Title: Zymomonas mobilis ZMO0190 (Transcriptional regulator, RpiR family)

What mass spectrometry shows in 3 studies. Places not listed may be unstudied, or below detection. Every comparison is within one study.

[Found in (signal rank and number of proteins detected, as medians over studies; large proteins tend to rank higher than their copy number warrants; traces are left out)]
- cultured cells: no. 1100 of 1600 (2 studies, 950 to 1200)

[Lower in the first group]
- sucrose-adapted growth vs glucose growth — cell pellets of Zymomonas mobilis ZM4 expressing Caulobacter crescentus glycosyl hydrolase GH3 — 1.8x (n=3)
- sucrose-adapted growth vs glucose growth — extracellular fraction (culture supernatant) of Zymomonas mobilis ZM4 expressing Caulobacter crescentus glycosyl hydrolase GH3 — 1.6x (n=3)
- 0.8 M ethanol vs untreated minimal medium — Zymomonas mobilis ZM4 cultures grown anaerobically — 1.5x (n=3)